## rps20, Ribosomal protein S20 in Triticum aestivum

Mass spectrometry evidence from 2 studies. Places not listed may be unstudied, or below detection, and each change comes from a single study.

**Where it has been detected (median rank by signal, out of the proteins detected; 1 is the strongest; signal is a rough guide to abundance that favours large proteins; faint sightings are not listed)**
• root | #160 of 6100 (1 study)
• wheat flour | #350 of 1900 (1 study)
• sourdough (microbial community with Triticum aestivum) | #580 of 2500 (1 study)